# Col5a2 (Collagen type V alpha 2 chain), Rattus norvegicus [F1LQ00]

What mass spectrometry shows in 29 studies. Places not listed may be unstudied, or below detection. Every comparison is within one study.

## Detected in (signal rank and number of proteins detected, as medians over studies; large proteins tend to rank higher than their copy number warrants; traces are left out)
* skeletal muscle: no. 39 of 3400 (1 study)
* biotube graft: no. 110 of 1600 (1 study)
* astrocytes: no. 540 of 3700 (1 study)
* cardiac fibroblasts: no. 720 of 2800 (1 study)
* skin: no. 380 of 780 (1 study)
* bone marrow mesenchymal stromal cells: no. 1200 of 7300 (1 study)
* submandibular gland: no. 1000 of 4700 (1 study)
* kidney: no. 1400 of 6500 (2 studies, 520 to 2300)
* heart: no. 1300 of 5300 (4 studies, 920 to 2900)
* Sertoli cells: no. 1400 of 4400 (1 study)
* cardiomyocyte-neuron co-culture: no. 1200 of 2500 (1 study)
* colon: no. 1100 of 1800 (1 study)
* heart left ventricle: no. 1900 of 3900 (1 study)
* lung: no. 2800 of 7600 (2 studies, 31 to 5500)
* R28 cells: no. 2100 of 4200 (1 study)
* prostate: no. 2000 of 3900 (1 study)
* cardiomyocytes: no. 2400 of 4000 (3 studies, 1200 to 2900)
* primitive heart tube: no. 4700 of 7100 (1 study)

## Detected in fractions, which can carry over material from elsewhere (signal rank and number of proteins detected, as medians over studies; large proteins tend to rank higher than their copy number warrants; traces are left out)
* neonatal ventricular myocytes, culture medium: no. 37 of 620 (1 study)
* L6 myoblasts, membranes: no. 150 of 6200 (1 study)

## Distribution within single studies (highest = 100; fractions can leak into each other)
* skeletal muscle 100, lung 28, testis 9, kidney 3

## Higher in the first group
* neonatal rat ventricular myocytes in culture | Tbx18 transduction vs GFP transduction | 2.2-fold (n=5)

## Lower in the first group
* left ventricular myocardium of adult male Sprague-Dawley rats | 4 h after 13.5 min ischemia-reperfusion vs early time point, without preconditioning | 1.4-fold (n=8)
* membrane-enriched fraction of rat L6 myoblast cell line differentiated into myotubes | 3 days of differentiation vs undifferentiated myoblasts | 2-fold (n=3)
* membrane-enriched fraction of rat L6 myoblast cell line differentiated into myotubes | 7-day myotubes vs undifferentiated myoblasts | 3.3-fold (n=3)
* lung tissue of rats | 3 h after oleic acid vs before treatment | 1.8-fold (n=3)
* lung tissue of rats | 6 h after oleic acid vs before treatment | 1.6-fold (n=3)
* primary cells from DMBA-induced mammary tumours of female Wistar rats, expanded in culture | 3D spheroid culture vs 2D monolayer culture | 2.2-fold (n=5)

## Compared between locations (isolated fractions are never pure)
* decellularized extracellular matrix from adult Sprague-Dawley rat adrenal cortex | outer fraction vs inner fraction | 3.1-fold higher (n=6)
* Rattus norvegicus | cardiac fibroblasts vs cardiomyocytes | 2.1-fold higher (n=3)
* femoral bone tissue of rats | defect callus with scaffold vs contralateral bone, non-diabetic rats, 21 days | 2-fold lower (n=4)
* femoral bone tissue of rats | defect callus with scaffold vs contralateral bone, diabetic rats, 21 days | 1.5-fold lower (n=4)
* Rattus norvegicus | lung vs kidney | 8.5-fold higher (n=4)
* Rattus norvegicus | leg muscle vs kidney | 32-fold higher (n=4)
* Rattus norvegicus | testis vs kidney | 3-fold higher (n=4)